# dihydrolipoyllysine-residue succinyltransferase (KGD2), Candida albicans

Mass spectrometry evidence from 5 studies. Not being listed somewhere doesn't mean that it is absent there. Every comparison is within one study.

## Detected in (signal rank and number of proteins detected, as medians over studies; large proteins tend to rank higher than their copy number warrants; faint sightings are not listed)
* cultured cells	rank 290 of 3600 (3 studies, 260 to 560)
* bone marrow-derived macrophages (Mus musculus with Candida albicans)	rank 1100 of 9300 (1 study)

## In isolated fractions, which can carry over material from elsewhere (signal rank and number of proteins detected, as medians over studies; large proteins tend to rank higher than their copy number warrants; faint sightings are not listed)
* cultured cells, mitochondria	rank 52 of 2000 (1 study)